## Macaca fascicularis Cytochrome c oxidase subunit 6B1 (COX6B1) [Q4R374]

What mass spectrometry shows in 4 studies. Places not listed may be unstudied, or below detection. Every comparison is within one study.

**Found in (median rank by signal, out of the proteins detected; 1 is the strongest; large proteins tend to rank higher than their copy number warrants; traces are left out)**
  sperm [rank 180 of 1500 (1 study)]
  cerebral cortex [rank 450 of 5300 (1 study)]
  liver [rank 480 of 4300 (1 study)]
  spinal cord [rank 610 of 5200 (1 study)]

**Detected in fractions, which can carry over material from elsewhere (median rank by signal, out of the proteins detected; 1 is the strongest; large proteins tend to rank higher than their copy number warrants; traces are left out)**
  cerebral cortex, synaptosomes [rank 70 of 7900 (1 study)]